## Saccharomyces cerevisiae LRG1 (Rho-GTPase-activating protein LRG1) [P35688]

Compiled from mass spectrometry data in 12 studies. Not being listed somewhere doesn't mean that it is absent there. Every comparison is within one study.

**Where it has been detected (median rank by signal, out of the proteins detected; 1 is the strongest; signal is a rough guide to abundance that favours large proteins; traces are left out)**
• cultured cells  no. 2400 of 4300 (8 studies, middle half 2200 to 2600)

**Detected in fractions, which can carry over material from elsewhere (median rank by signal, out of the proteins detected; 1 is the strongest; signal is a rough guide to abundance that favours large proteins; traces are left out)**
• cultured cells, cytosol  no. 280 of 2600 (1 study)
• cultured cells, 12,000 g pellet  no. 400 of 3600 (1 study)
• cultured cells, 24,000 g pellet  no. 510 of 3400 (1 study)
• cultured cells, 6,000 g pellet  no. 580 of 4000 (1 study)
• cultured cells, 78,000 g pellet  no. 590 of 2800 (1 study)
• cultured cells, 1,000 g pellet  no. 830 of 3900 (1 study)
• cultured cells, 3,000 g pellet  no. 1000 of 3900 (1 study)

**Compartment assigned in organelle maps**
• cytosol  yeast cells

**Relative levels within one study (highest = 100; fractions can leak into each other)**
• fractions of cultured cells: cytosol 100, 12,000 g pellet 54, 6,000 g pellet 45, 24,000 g pellet 39, down to 78,000 g pellet 21

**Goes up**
• nitrogen limitation (C/N 30) vs carbon limitation, in Saccharomyces cerevisiae chemostat cultures at dilution rate 0.2 per hour: 2.7-fold (n=2)
• nitrogen limitation (C/N 50) vs carbon limitation, in Saccharomyces cerevisiae chemostat cultures at dilution rate 0.2 per hour: 2.9-fold (n=2)
• nitrogen limitation (C/N 115) vs carbon limitation, in Saccharomyces cerevisiae chemostat cultures at dilution rate 0.2 per hour: 2.5-fold (n=2)

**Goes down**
• 2 ug/ml tunicamycin (3 h) vs untreated, in whole-cell homogenate of Saccharomyces cerevisiae (strain SSY122) cells grown in SCD medium: quantified only in untreated (n=3)

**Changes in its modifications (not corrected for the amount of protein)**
• S15 phosphorylation (P35688): rapamycin for 1 h vs untreated, in npr1 deletion cells, in Saccharomyces cerevisiae cells grown in synthetic dextrose complete medium: 2-fold higher (n=3)
• S15 phosphorylation (P35688): PKA inhibitor vs untreated, in exponential growth, in Saccharomyces cerevisiae cells grown in SD medium: 2.7-fold higher (n=3)
• S15 phosphorylation (P35688): nitrogen starvation vs exponential growth, wild type, in Saccharomyces cerevisiae wild-type cells grown in synthetic dextrose complete medium: 3-fold higher (n=6)
• S522 phosphorylation (P35688): nitrogen starvation vs exponential growth, wild type, in Saccharomyces cerevisiae wild-type cells grown in synthetic dextrose complete medium: 1.9-fold lower (n=6)
• S562 phosphorylation (P35688): 8 days of starvation vs exponential growth, both untreated, in Saccharomyces cerevisiae cells grown in SD medium: 18-fold lower (n=3)
• S562 phosphorylation (P35688): starvation vs exponential growth, in Saccharomyces cerevisiae BY4741 cells: 7.2-fold lower (n=2)
• S605 phosphorylation (P35688): nitrogen starvation vs exponential growth, wild type, in Saccharomyces cerevisiae wild-type cells grown in synthetic dextrose complete medium: 1.6-fold higher (n=6)
• S646 phosphorylation (P35688): nitrogen starvation vs exponential growth, wild type, in Saccharomyces cerevisiae wild-type cells grown in synthetic dextrose complete medium: 1.9-fold higher (n=6)
• T18 phosphorylation (P35688): rapamycin for 1 h vs untreated, in npr1 deletion cells, in Saccharomyces cerevisiae cells grown in synthetic dextrose complete medium: 2.2-fold higher (n=3)
• T18 phosphorylation (P35688): nitrogen starvation vs exponential growth, wild type, in Saccharomyces cerevisiae wild-type cells grown in synthetic dextrose complete medium: 2.7-fold higher (n=6)
• T611 phosphorylation (P35688): nitrogen starvation vs exponential growth, wild type, in Saccharomyces cerevisiae wild-type cells grown in synthetic dextrose complete medium: 1.6-fold higher (n=6)